## Canis lupus KIF5B (Kinesin-like protein)

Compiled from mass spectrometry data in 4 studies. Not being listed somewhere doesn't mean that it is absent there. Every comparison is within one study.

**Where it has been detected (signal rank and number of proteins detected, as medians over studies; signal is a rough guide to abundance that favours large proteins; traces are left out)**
endothelial colony-forming cells [#1100 of 7200 (1 study)]
mammary tumor [#760 of 2000 (1 study)]

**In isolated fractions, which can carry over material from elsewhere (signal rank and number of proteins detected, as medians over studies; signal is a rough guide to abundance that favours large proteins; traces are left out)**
proximal colon, mucus [#890 of 3200 (1 study)]
jejunum, mucus [#1000 of 3500 (1 study)]

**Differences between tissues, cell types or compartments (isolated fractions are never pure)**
SEC fraction 3 vs SEC fraction 4, in pooled cerebrospinal fluid from dogs: 12x higher (n=3)